CHD1L (Chromodomain helicase DNA binding protein 1 like) in Chlorocebus sabaeus

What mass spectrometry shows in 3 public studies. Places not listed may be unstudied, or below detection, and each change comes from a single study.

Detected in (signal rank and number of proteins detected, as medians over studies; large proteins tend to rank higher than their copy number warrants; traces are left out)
* Vero E6 cells — no. 2800 of 5100 (2 studies, 1600 to 3900)
* Vero E6 cells (Chlorocebus sabaeus with Severe acute respiratory syndrome coronavirus 2) — no. 2900 of 5200 (2 studies, 2000 to 3800)
* COS-7 cells — no. 3800 of 7900 (1 study)